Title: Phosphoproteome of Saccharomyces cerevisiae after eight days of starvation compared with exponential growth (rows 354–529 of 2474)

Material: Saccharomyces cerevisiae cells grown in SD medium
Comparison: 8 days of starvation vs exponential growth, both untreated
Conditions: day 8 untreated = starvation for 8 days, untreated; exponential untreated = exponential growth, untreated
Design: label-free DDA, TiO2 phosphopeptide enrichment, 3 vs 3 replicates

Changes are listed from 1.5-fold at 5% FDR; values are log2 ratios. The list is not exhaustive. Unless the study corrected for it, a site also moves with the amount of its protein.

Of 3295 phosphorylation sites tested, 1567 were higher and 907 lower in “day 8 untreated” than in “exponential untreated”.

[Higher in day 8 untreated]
Protein SCP160 (SCP160 T50) [P06105]: +4.1, 3/3 agree; Uncharacterized protein YGR130C (YGR130C S284) [P53278]: +4.1, 3/3 agree; General negative regulator of transcription subunit 3 (NOT3 S347) [P06102]: +4.1, 3/3 agree; Restriction of telomere capping protein 4 (RTC4 S23) [P53850]: +4.1, 3/3 agree; RNA-binding protein PIN4 (PIN4 S189) [P34217]: +4.1, 3/3 agree; AP-1-like transcription factor YAP1 (YAP1 T165) [P19880]: +4.0, 3/3 agree; Altered inheritance of mitochondria protein 21 (AIM21 S36) [P40563]: +4.0, 3/3 agree; Coatomer subunit gamma (SEC21 S643) [P32074]: +4.0, 3/3 agree; Metal resistance protein YCF1 (YCF1 S903) [P39109]: +4.0, 2/2 agree; Retrograde regulation protein 3 (RTG3 T56) [P38165]: +4.0, 3/3 agree; Triosephosphate isomerase (TPI1 S100) [P00942]: +4.0, 3/3 agree; Ubiquitin-binding protein CUE5 (CUE5 S220) [Q08412]: +4.0, 3/3 agree; Inhibitor of glycogen debranching 1 (IGD1 S64) [P43598]: +4.0, 3/3 agree; Inhibitor of glycogen debranching 1 (IGD1 S83) [P43598]: +4.0, 3/3 agree; Kelch repeat-containing protein 1 (KEL1 S734) [P38853]: +3.9, 3/3 agree; Suppressor of yeast profilin deletion (SYP1 T416) [P25623]: +3.9, 3/3 agree; Pyruvate kinase 1 (CDC19 S9) [P00549]: +3.9, 3/3 agree.
Casein kinase I homolog HRR25 (HRR25 S330) [P29295]: +3.9, 3/3 agree; 12 kDa heat shock protein (HSP12 S87) [P22943]: +3.9, 3/3 agree; Eukaryotic initiation factor 4F subunit p150 (TIF4631 T181) [P39935]: +3.9, 3/3 agree; Heat shock protein homolog SSE1 (SSE1 S35) [P32589]: +3.9, 3/3 agree; Coronin-like protein (CRN1 T575) [Q06440]: +3.8, 3/3 agree; Proline-rich protein LAS17 (LAS17 T380) [Q12446]: +3.8, 3/3 agree; Glyceraldehyde-3-phosphate dehydrogenase 3 (TDH3 S190) [P00359]: +3.8, 3/3 agree; Ubiquitin-ribosomal protein eS31 fusion protein (RPS31 S122) [P05759]: +3.8, 3/3 agree; Uncharacterized protein YFR016C (YFR016C S101) [P43597]: +3.8, 2/2 agree; Peroxisomal membrane protein import receptor PEX19 (PEX19 S53) [Q07418]: +3.8, 3/3 agree; Eisosome protein SEG2 (SEG2 S870) [P34250]: +3.7, 3/3 agree; Uncharacterized RNA-binding protein YGR250C (YGR250C T486) [P53316]: +3.7, 3/3 agree; Nucleolar protein 13 (NOP13 S378) [P53883]: +3.7, 3/3 agree; Transcriptional activator HAP2 (HAP2 T265) [P06774]: +3.7, 3/3 agree; Adenylate cyclase (CYR1 S562) [P08678]: +3.7, 3/3 agree; Uncharacterized protein YER079W (YER079W S39) [P40052]: +3.7, 3/3 agree; Ribosome-associated molecular chaperone SSB1 (SSB1 S192) [P11484]: +3.6, 3/3 agree.
Protein SSD1 (SSD1 S325) [P24276]: +3.6, 3/3 agree; Protein SOK1 (SOK1 S245) [P40317]: +3.6, 3/3 agree; Eisosome protein SEG2 (SEG2 S866) [P34250]: +3.6, 3/3 agree; Glycerol-3-phosphate dehydrogenase [NAD(+)] 1 (GPD1 T11) [Q00055]: +3.6, 3/3 agree; Aspartokinase (HOM3 T333) [P10869]: +3.6, 3/3 agree; Proteasome subunit alpha type-5 (PUP2 S251) [P32379]: +3.6, 3/3 agree; Cell division control protein 25 (CDC25 S151) [P04821]: +3.5, 3/3 agree; Serine/threonine-protein kinase PTK2/STK2 (PTK2 S65) [P47116]: +3.5, 3/3 agree; Protein SPP41 (SPP41 S563 and/or S564) [P38904]: +3.5, 3/3 agree; V-type proton ATPase catalytic subunit A (VMA1 T131) [P17255]: +3.5, 3/3 agree.

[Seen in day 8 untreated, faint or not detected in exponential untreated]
Stress response protein NST1 (NST1 S345) [P53935]: 3/3 replicates; Heat shock protein 42 (HSP42 S204) [Q12329]: 3/3 replicates; ATP synthase subunit alpha, mitochondrial (ATP1 S178) [P07251]: 3/3 replicates; Membrane-anchored lipid-binding protein LAM5 (LAM5 S81) [P43560]: 3/3 replicates; Protein UGX2 (UGX2 S210) [P32772]: 3/3 replicates; Protein GTS1 (GTS1 S179) [P40956]: 3/3 replicates; Enolase 1 (ENO1 S196) [P00924]: 3/3 replicates; Endoplasmic reticulum chaperone BiP (KAR2 S574) [P16474]: 3/3 replicates; F-box protein YLR352W (YLR352W S665) [Q06479]: 3/3 replicates; RNA polymerase-associated protein LEO1 (LEO1 S105) [P38439]: 3/3 replicates; Nuclear segregation protein BFR1 (BFR1 S315) [P38934]: 3/3 replicates; Eukaryotic initiation factor 4F subunit p150 (TIF4631 T183) [P39935]: 3/3 replicates; Sphingoid long chain base kinase 5 (LCB5 S39) [Q06147]: 3/3 replicates; Transcriptional activator POG1 (POG1 T344) [P40473]: 3/3 replicates; Pre-rRNA-processing protein ESF1 (ESF1 S372) [Q06344]: 3/3 replicates; Chromatin structure-remodeling complex protein RSC6 (RSC6 T303) [P25632]: 3/3 replicates; Ras-like protein 2 (RAS2 S188 and/or T195) [P01120]: 3/3 replicates; Regulatory protein MIG1 (MIG1 S80) [P27705]: 3/3 replicates; DnaJ protein homolog XDJ1 (XDJ1 S183) [P39102]: 3/3 replicates; Vacuolar protein sorting-associated protein 27 (VPS27 T255) [P40343]: 3/3 replicates; Protein HBT1 (HBT1 S506) [Q07653]: 3/3 replicates; Phosphatidic acid phosphohydrolase 1 (PAH1 S511) [P32567]: 3/3 replicates; GSY2-interacting protein PIG2 (PIG2 T166) [P40187]: 3/3 replicates; Phosphatidate cytidylyltransferase (CDS1 S40) [P38221]: 3/3 replicates; Uncharacterized protein YNL195C (YNL195C S13) [P40168]: 3/3 replicates.
Eukaryotic translation initiation factor 3 subunit G (TIF35 S168) [Q04067]: 3/3 replicates; Glutamine--fructose-6-phosphate aminotransferase [isomerizing] (GFA1 S199) [P14742]: 3/3 replicates; Transcriptional activator HAA1 (HAA1 S439) [Q12753]: 3/3 replicates; Superkiller protein 7 (SKI7 S88 and/or S90) [Q08491]: 3/3 replicates; Peptide methionine sulfoxide reductase (MXR1 S58) [P40029]: 3/3 replicates; Carboxypeptidase Y inhibitor (TFS1 T192) [P14306]: 3/3 replicates; Small glutamine-rich tetratricopeptide repeat-containing protein 2 (SGT2 T339) [Q12118]: 3/3 replicates; Serine/threonine-protein kinase HRK1 (HRK1 S156) [Q08732]: 3/3 replicates; 6-phosphofructo-2-kinase 1 (PFK26 S671) [P40433]: 3/3 replicates; F-actin-capping protein subunit beta (CAP2 S267) [P13517]: 3/3 replicates; NADH-cytochrome b5 reductase 2 (MCR1 S37) [P36060]: 3/3 replicates; Protein kinase MCK1 (MCK1 S202) [P21965]: 3/3 replicates; Protein arginine N-methyltransferase 2 (RMT2 T61) [Q03305]: 3/3 replicates; Uncharacterized protein YIL055C (YIL055C T365) [P40523]: 3/3 replicates; Protein SIP5 (SIP5 S434) [P40210]: 3/3 replicates; cAMP-dependent protein kinase regulatory subunit (BCY1 S145) [P07278]: 3/3 replicates; Inner kinetochore subunit MHF2 (MHF2 S60) [Q3E829]: 3/3 replicates; Transcriptional activator HAA1 (HAA1 S437) [Q12753]: 3/3 replicates; Serine/threonine-protein kinase BCK1/SLK1/SSP31 (BCK1 S795) [Q01389]: 3/3 replicates.

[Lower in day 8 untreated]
mRNA-binding protein PUF3 (PUF3 S210) [Q07807]: -3.7, 2/2 agree; Protein EFR3 (EFR3 S564) [Q03653]: -3.7, 2/2 agree; Uncharacterized protein YMR124W (YMR124W S348) [P39523]: -3.7, 3/3 agree; Enhancer of translation termination 1 (ETT1 S30) [Q08421]: -3.7, 3/3 agree; RNA polymerase-associated protein LEO1 (LEO1 S372) [P38439]: -3.7, 2/2 agree; Bud site selection protein 3 (BUD3 S1085) [P25558]: -3.6, 2/2 agree; Osmosensing histidine protein kinase SLN1 (SLN1 S833) [P39928]: -3.6, 3/3 agree; Serine/threonine-protein kinase KSP1 (KSP1 S529) [P38691]: -3.6, 2/2 agree; U3 small nucleolar RNA-associated protein 14 (UTP14 S35) [Q04500]: -3.6, 2/2 agree; Protein MLF3 (MLF3 S11) [P32047]: -3.6, 3/3 agree; mRNA stability protein IGO2 (IGO2 S128) [Q9P305]: -3.6, 3/3 agree; CDP-diacylglycerol--serine O-phosphatidyltransferase (CHO1 S34) [P08456]: -3.6, 3/3 agree; Paxillin-like protein 1 (PXL1 S63) [P36166]: -3.6, 2/2 agree; AMP deaminase (AMD1 S138) [P15274]: -3.5, 3/3 agree; 5'-3' exoribonuclease 1 (XRN1 S1510) [P22147]: -3.5, 3/3 agree; Transposon Ty1-PL Gag-Pol polyprotein (TY1B-PL S411) [Q12414]: -3.5, 2/2 agree.
PHO85 cyclin-7 (PCL7 T12) [P40186]: -3.5, 3/3 agree; DNA polymerase alpha catalytic subunit A (POL1 S170) [P13382]: -3.5, 2/2 agree; Transcriptional regulatory protein UME6 (UME6 S150) [P39001]: -3.5, 2/2 agree; Na(+)/H(+) antiporter (NHA1 T765) [Q99271]: -3.5, 3/3 agree; Lysine-specific permease (LYP1 S87 and/or T90) [P32487]: -3.5, 3/3 agree; Uncharacterized protein YLR257W (YLR257W S197) [Q06146]: -3.5, 3/3 agree; Bud emergence protein 1 (BEM1 S458) [P29366]: -3.5, 3/3 agree; Transcriptional activator HAA1 (HAA1 S506) [Q12753]: -3.5, 3/3 agree; Protein SNQ2 (SNQ2 T1153) [P32568]: -3.5, 2/2 agree; Origin recognition complex subunit 6 (ORC6 T146) [P38826]: -3.5, 2/2 agree; Protein phosphatase 2C homolog 7, mitochondrial (PTC7 S306) [P38797]: -3.4, 2/2 agree; Serine/threonine-protein kinase STE20 (STE20 T573) [Q03497]: -3.4, 3/3 agree; Protein SSD1 (SSD1 S286) [P24276]: -3.4, 3/3 agree; U3 small nucleolar RNA-associated protein 14 (UTP14 S34) [Q04500]: -3.4, 2/2 agree; Protein PAL1 (PAL1 S14) [Q05518]: -3.4, 3/3 agree; Serine/threonine-protein phosphatase 2A 56 kDa regulatory subunit delta isoform (RTS1 T257) [P38903]: -3.4, 2/2 agree.
Serine/threonine-protein kinase SKY1 (SKY1 S4) [Q03656]: -3.4, 3/3 agree; Probable phospholipid-transporting ATPase DNF3 (DNF3 S908) [Q12674]: -3.3, 3/3 agree; Cap-associated protein CAF20 (CAF20 S78) [P12962]: -3.3, 2/2 agree; F-actin capping regulator BSP1 (BSP1 S79) [Q06604]: -3.3, 2/2 agree; Transposon Ty1-PL Gag-Pol polyprotein (TY1B-PL S960) [Q12414]: -3.3, 3/3 agree; Deadenylation-dependent mRNA-decapping factor PAT1 (PAT1 S456) [P25644]: -3.3, 2/2 agree; BEM1-interacting protein 1 (BOI1 S405) [P38041]: -3.3, 3/3 agree; Protein MLF3 (MLF3 S321) [P32047]: -3.3, 2/2 agree; GLC7-interacting protein 3 (GIP3 S143) [Q03016]: -3.3, 3/3 agree; Protein ECM3 (ECM3 S316) [Q99252]: -3.3, 2/2 agree; Magnesium transporter ALR1 (ALR1 S19) [Q08269]: -3.3, 3/3 agree; Actin cytoskeleton-regulatory complex protein SLA1 (SLA1 S486) [P32790]: -3.2, 3/3 agree.

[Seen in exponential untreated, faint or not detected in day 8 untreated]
Protein MLF3 (MLF3 S179) [P32047]: 3/3 replicates; Nicotinamide riboside transporter 1 (NRT1 S590) [Q08485]: 3/3 replicates; mRNA-binding protein PUF3 (PUF3 S86) [Q07807]: 3/3 replicates; Serine/threonine-protein kinase KSP1 (KSP1 S624) [P38691]: 3/3 replicates; Serine/threonine-protein kinase PSK2 (PSK2 S156) [Q08217]: 3/3 replicates; Protein MLF3 (MLF3 S293) [P32047]: 3/3 replicates; Ras-related protein SEC4 (SEC4 S11) [P07560]: 3/3 replicates; Paxillin-like protein 1 (PXL1 S43) [P36166]: 3/3 replicates; Serine/threonine-protein kinase GIN4 (GIN4 S406) [Q12263]: 3/3 replicates; Nucleoporin NUP60 (NUP60 S473) [P39705]: 3/3 replicates; Mediator of RNA polymerase II transcription subunit 15 (GAL11 S767) [P19659]: 3/3 replicates; Serine/threonine-protein kinase PRR1 (PRR1 S132) [P28708]: 3/3 replicates; Valine/tyrosine/tryptophan amino-acid permease 1 (TAT1 S44) [P38085]: 3/3 replicates; Forkhead transcription factor HCM1 (HCM1 S496) [P25364]: 3/3 replicates; Resistance to glucose repression protein 1 (REG1 S421) [Q00816]: 3/3 replicates; Protein MLF3 (MLF3 S189) [P32047]: 3/3 replicates; Lysophospholipase NTE1 (NTE1 S632) [Q04958]: 3/3 replicates; Serine/threonine-protein kinase SCH9 (SCH9 S290) [P11792]: 3/3 replicates; Oxysterol-binding protein homolog 2 (OSH2 T822) [Q12451]: 3/3 replicates; COPII coat assembly protein SEC16 (SEC16 S759) [P48415]: 3/3 replicates; BEM1-interacting protein 2 (BOI2 S489) [P39969]: 3/3 replicates; Glycerol uptake/efflux facilitator protein (FPS1 S175) [P23900]: 3/3 replicates; Homeobox protein YOX1 (YOX1 S344) [P34161]: 3/3 replicates; Flocculation suppression protein (SFL1 S599) [P20134]: 3/3 replicates; BEM1-interacting protein 1 (BOI1 S544) [P38041]: 3/3 replicates.
GTPase-activating protein BEM2/IPL2 (BEM2 S1046) [P39960]: 3/3 replicates; Mitochondrial F-box protein MFB1 (MFB1 S319) [Q04922]: 3/3 replicates; mRNA-binding protein PUF3 (PUF3 T89) [Q07807]: 3/3 replicates; Protein HLR1 (HLR1 S375 and/or S378) [Q04429]: 3/3 replicates; Suppressor of lethality of KEX2 GAS1 double null mutant protein 1 (SKG1 S280) [P36169]: 3/3 replicates; Protein DSF2 (DSF2 S469) [P38213]: 3/3 replicates; SAGA complex subunit SPT7 (SPT7 T78) [P35177]: 3/3 replicates; Protein NBA1 (NBA1 S194) [Q08229]: 3/3 replicates; RQC trigger complex subunit RQT4 (RQT4 S457) [P36119]: 3/3 replicates; Transcriptional regulatory protein DOT6 (DOT6 S487) [P40059]: 3/3 replicates; EH domain-containing and endocytosis protein 1 (EDE1 S249) [P34216]: 3/3 replicates; Vacuolar amino acid transporter 1 (AVT1 T181) [P47082]: 3/3 replicates; Beta-glucan synthesis-associated protein KRE6 (KRE6 S122) [P32486]: 3/3 replicates; Forkhead transcription factor HCM1 (HCM1 T486) [P25364]: 3/3 replicates; Cell division control protein 24 (CDC24 S100) [P11433]: 3/3 replicates; Nucleoporin POM34 (POM34 S294) [Q12445]: 3/3 replicates; Flavin carrier protein 1 (FLC1 S707) [Q08967]: 3/3 replicates; Vacuolar basic amino acid transporter VSB1 (VSB1 S42) [P53273]: 3/3 replicates; Exocyst complex component EXO84 (EXO84 T474 and/or S482) [P38261]: 3/3 replicates.